# OsJ_18217 Uncharacterized protein in Oryza sativa

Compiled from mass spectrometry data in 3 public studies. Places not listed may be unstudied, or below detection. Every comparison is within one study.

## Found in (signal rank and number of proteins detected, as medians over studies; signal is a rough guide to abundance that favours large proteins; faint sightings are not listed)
• leaf	no. 2400 of 7800 (3 studies, 2300 to 2600)
• seed	no. 3500 of 6000 (1 study)

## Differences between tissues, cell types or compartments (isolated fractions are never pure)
• seed vs leaf [Oryza sativa]: 2-fold lower (n=3)